Gpr141 Probable G-protein coupled receptor 141, Mus musculus

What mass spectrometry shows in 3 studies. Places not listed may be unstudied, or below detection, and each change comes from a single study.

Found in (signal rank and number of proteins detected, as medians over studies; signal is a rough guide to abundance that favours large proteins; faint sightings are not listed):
- bone marrow inflammatory monocytes: rank 2000 of 6700 (1 study)

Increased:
- IgE and IL-4 vs untreated [cultured primary mouse mast cells]: 2.1-fold (n=4)
- IL-4 and IL-33 vs untreated [cultured primary mouse mast cells]: 1.9-fold (n=4)
- IgE, IL-4 and IL-33 vs untreated [cultured primary mouse mast cells]: 2.3-fold (n=4)
- hypoxia vs normoxia, wild type [murine T cells]: 2.3-fold (n=4)